**Homo sapiens CEP83 (Centrosomal protein of 83 kDa) [Q9Y592]**

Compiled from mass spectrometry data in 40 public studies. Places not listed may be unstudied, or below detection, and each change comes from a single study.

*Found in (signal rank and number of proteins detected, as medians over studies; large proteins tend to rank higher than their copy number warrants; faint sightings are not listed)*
- hTERT RPE-1 cells	#440 of 1300 (1 study)
- alveolar type 2 epithelial cells	#1700 of 2600 (1 study)
- K029A cells	#2700 of 6300 (1 study)
- nasal epithelium ALI culture	#2500 of 4300 (1 study)
- nasal epithelium ALI culture (Homo sapiens with Severe acute respiratory syndrome coronavirus 2)	#2500 of 4300 (1 study)
- vertebra bone marrow	#2900 of 5400 (1 study)
- breast tumor	#2600 of 4100 (1 study)
- HT-29 cells	#3700 of 6800 (1 study)
- KBM-7 cells	#3900 of 7500 (1 study)
- QBI-293 cells	#4100 of 7000 (1 study)
- DAOY cells	#4100 of 7000 (1 study)
- pelvis bone marrow	#3800 of 5500 (1 study)
- induced pluripotent stem cells	#4400 of 7200 (1 study)
- cancer cell lines	#4400 of 7300 (1 study)
- giant cell tumor of bone cells	#4400 of 7000 (1 study)
- embryoid bodies	#4500 of 7200 (1 study)
- HEK293T cells	#4200 of 6300 (3 studies, 4000 to 5200)
- osteosarcoma cells	#4700 of 7100 (1 study)
- SEM cells	#5200 of 8100 (1 study)
- 22Rv1 cells	#5000 of 7300 (1 study)
- MM.1S cells	#5400 of 8300 (1 study)
- T-REx-293 cells	#5900 of 8900 (1 study)
- KCNR cells	#6000 of 8700 (1 study)
- HEK293 cells	#6200 of 8900 (2 studies, 6100 to 6400)

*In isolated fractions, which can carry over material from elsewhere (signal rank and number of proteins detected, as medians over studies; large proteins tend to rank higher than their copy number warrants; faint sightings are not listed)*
- KE-37 cells, centrosomes	#140 of 3000 (1 study)

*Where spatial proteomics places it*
- nucleus (UniProt gives cytoplasm and cytoskeleton)	NCI-H1975 cells

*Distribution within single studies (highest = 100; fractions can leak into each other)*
- CAL-51 cells 100, HCC1143 cells 95, BT-20 cells 77, MCF7 cells 77, down to HCC1419 cells 54

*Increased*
- chronic BRAF-inhibitor resistant vs parental, both DMSO-treated, in human K029A melanoma cells: 2.2x (n=3)
- DOT1L inhibitor plus EZH2 inhibitor vs DMSO, in human OCI-Ly18 diffuse large B cell lymphoma cells: 1.7x (n=4)
- JNJ-64619178 plus indisulam (96 h) vs DMSO, in human PSN1 pancreatic cancer cells: 1.6x (n=8)

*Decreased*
- EBV infection (4 days) vs uninfected, in primary B cells isolated from human peripheral blood and cultured: 1.4x (n=3)
- orthochromatic stage vs polychromatophilic stage, in FACS-sorted erythroid cells from in vitro differentiation of human CD34+ hematopoietic stem and progenitor cells: quantified only in Poly (n=4)
- hypoxia (1% O2, 1 week) vs normoxia (21% O2), in human HEK293 wild-type cells: quantified only in Normoxia (n=3)
- narciclasine (24 h) vs DMSO, in human HMC3 microglial cells: 1.7x (n=3)
- Torin2 (24 h) vs DMSO, in human HMC3 microglial cells: 1.6x (n=3)
- replicative senescent vs proliferative, both ATP-supplemented, in NP-40-soluble fraction of human IMR90 lung fibroblasts: quantified only in Proliferative ATP (n=4)
- day 6 vs day 0 of neuronal differentiation, in H9 human embryonic stem cells differentiating into induced neurons by NGN2 induction: 1.4x (n=2)
- day 8 vs day 0 of neuronal differentiation, in H9 human embryonic stem cells differentiating into induced neurons by NGN2 induction: 1.4x (n=2)
- day 10 vs day 0 of neuronal differentiation, in H9 human embryonic stem cells differentiating into induced neurons by NGN2 induction: 1.6x (n=2)
- day 12 vs day 0 of neuronal differentiation, in H9 human embryonic stem cells differentiating into induced neurons by NGN2 induction: 1.7x (n=2)
- day 60 vs day 5 of maturation, wild type, in human iPSC-derived cardiomyocytes: quantified only in WT day 5 (n=3)
- day 17 of differentiation vs day 0 iPSCs, in human Ff-I01 iPSCs differentiated into hepatocyte-like cells in 2D culture: 2.6x (n=2)
- day 21 of differentiation vs day 0 iPSCs, in human Ff-I01 iPSCs differentiated into hepatocyte-like cells in 2D culture: 3.5x (n=3)
- pitavastatin (24 h) vs DMSO, in BRAF-inhibitor resistant cells, in human K029A melanoma cells: 1.4x (n=3)
- differentiation for 10 days vs undifferentiated, wild type, in human SH-SY5Y neuroblastoma cells: 1.8x (n=3)
- H2O2 (60 min) vs untreated, in chromatin fraction of human U2OS cells: quantified only in untreated (n=4)
- 1 nM R1881 for 28 h vs DMSO, in human VCaP prostate cancer cells after 2 days in hormone-deprived medium: 1.8x (n=3)

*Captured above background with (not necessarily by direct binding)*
- anti-IGF2BP3 pull-down vs control IgG, DMSO vehicle, in anti-IGF2BP3 or control IgG immunoprecipitates from human HCT116 cells: quantified only in IGF2BP3 DMSO (n=3)
- anti-IGF2BP3 pull-down vs control IgG, tunicamycin, in anti-IGF2BP3 or control IgG immunoprecipitates from human HCT116 cells: quantified only in IGF2BP3 tunicamycin (n=3)
- anti-IGF2BP3 pull-down with RNase wash vs control IgG, DMSO vehicle, in anti-IGF2BP3 or control IgG immunoprecipitates from human HCT116 cells: quantified only in IGF2BP3 DMSO RNase (n=3)

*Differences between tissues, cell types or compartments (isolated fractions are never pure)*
- FOXJ1-positive vs FOXJ1-negative epithelium, in laser-microdissected epithelial cells from human fallopian tube lesions and high-grade serous carcinoma: 2.2x higher (n=25)
- HT-29 cells vs iPSCs, in Homo sapiens: 1.6x higher (n=3)